RPL11, ribosomal protein L11 in Equus caballus [ENSECAP00000018662]

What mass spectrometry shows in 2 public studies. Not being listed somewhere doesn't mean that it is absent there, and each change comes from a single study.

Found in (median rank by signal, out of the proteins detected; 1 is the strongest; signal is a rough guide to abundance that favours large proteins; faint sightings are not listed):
left ventricle  rank 760 of 4500 (1 study)
right ventricle  rank 860 of 4600 (1 study)
dental pulp  rank 380 of 880 (1 study)
left atrium  rank 910 of 4500 (1 study)
right atrium  rank 980 of 4800 (1 study)